# RTT106 Histone chaperone RTT106, Saccharomyces cerevisiae [P40161]

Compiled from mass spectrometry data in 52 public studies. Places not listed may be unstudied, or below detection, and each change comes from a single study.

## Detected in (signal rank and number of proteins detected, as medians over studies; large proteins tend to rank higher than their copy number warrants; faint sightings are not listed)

cultured cells	no. 1800 of 3600 (46 studies, middle half 1500 to 2200)
meiotic cells	no. 1500 of 2600 (1 study)

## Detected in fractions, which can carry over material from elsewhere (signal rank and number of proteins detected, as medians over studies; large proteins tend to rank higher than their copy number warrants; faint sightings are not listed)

cultured cells, nucleus	no. 500 of 3300 (1 study)
cultured cells, chromatin	no. 630 of 4600 (1 study)

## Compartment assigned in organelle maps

nucleus	yeast cells

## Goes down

Zeocin vs untreated, in wild-type cells, in chromatin fraction of alpha-factor G1-arrested Saccharomyces cerevisiae cells: 1.8x (n=3)

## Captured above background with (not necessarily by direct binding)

GFP-Sgt1 pull-down vs GFP alone, at 30 °C, in anti-GFP pull-downs from Saccharomyces cerevisiae cells expressing GFP or GFP-Sgt1: 3.3x (n=4)
GFP-Sgt1 pull-down vs GFP alone, after heat shock at 42 °C for 30 min, in anti-GFP pull-downs from Saccharomyces cerevisiae cells expressing GFP or GFP-Sgt1: 3.1x (n=4)

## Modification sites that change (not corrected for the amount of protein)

S309 phosphorylation (P40161): nitrogen starvation vs exponential growth, wild type, in Saccharomyces cerevisiae wild-type cells grown in synthetic dextrose complete medium: 1.6x higher (n=6)
S331 phosphorylation (P40161): rapamycin for 1 h vs untreated, in npr1 deletion cells, in Saccharomyces cerevisiae cells grown in synthetic dextrose complete medium: 1.5x lower (n=3)
S331 phosphorylation (P40161): nitrogen starvation vs exponential growth, wild type, in Saccharomyces cerevisiae wild-type cells grown in synthetic dextrose complete medium: 2.7x lower (n=6)
S408 phosphorylation (P40161): starvation vs exponential growth, in Saccharomyces cerevisiae BY4741 cells: 2x lower (n=2)
S411 phosphorylation (P40161): starvation vs exponential growth, in Saccharomyces cerevisiae BY4741 cells: 2.3x lower (n=2)